mqo Probable malate:quinone oxidoreductase, Staphylococcus aureus [Q2FV16]

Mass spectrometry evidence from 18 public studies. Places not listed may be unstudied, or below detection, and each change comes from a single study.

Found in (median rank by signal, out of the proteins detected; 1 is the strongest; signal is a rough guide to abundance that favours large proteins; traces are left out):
cultured cells | no. 64 of 1400 (14 studies, middle half 25 to 68)

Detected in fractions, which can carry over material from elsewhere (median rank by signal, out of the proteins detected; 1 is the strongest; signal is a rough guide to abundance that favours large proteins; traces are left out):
cultured cells, insoluble fraction | no. 20 of 600 (1 study)
cultured cells, cell surface | no. 26 of 660 (2 studies, 10 to 43)
cultured cells, culture medium | no. 150 of 1000 (2 studies, 140 to 160)

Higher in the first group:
monensin-resistant mutant 2 vs susceptible parent strain, in Staphylococcus aureus USA300 JE2 strains grown in Mueller-Hinton broth: 1.9x (n=2)
monensin-resistant mutant 3 vs susceptible parent strain, in Staphylococcus aureus USA300 JE2 strains grown in Mueller-Hinton broth: 1.5x (n=2)
monensin-resistant mutant 4 vs susceptible parent strain, in Staphylococcus aureus USA300 JE2 strains grown in Mueller-Hinton broth: 1.9x (n=2)
growth on bovine serum vs growth on BHI, in Staphylococcus aureus JE2 (MRSA) cultures grown on agar: 2.2x (n=5)
growth in milk vs growth on BHI, in Staphylococcus aureus JE2 (MRSA) cultures grown on agar: 2x (n=5)

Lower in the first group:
crizotinib (0.5x MIC, 2 h) vs untreated, in S. aureus Newman cultured in TSB: 2x (n=3)
6 µM L15 (5 h) vs DMSO, in Staphylococcus aureus USA300 Lac (JE2) cells: 2.6x (n=4)
6 h vs 3 h of growth, in secreted proteins from Staphylococcus aureus USA300 LAC cultures grown in TSB: 2.5x (n=4)
16 h vs 3 h of growth, in secreted proteins from Staphylococcus aureus USA300 LAC cultures grown in TSB: 3x (n=4)
cefazolin (16 µg/mL) vs untreated, in Staphylococcus aureus USA300 JE2 cultures in BHI broth: 1.6x (n=3)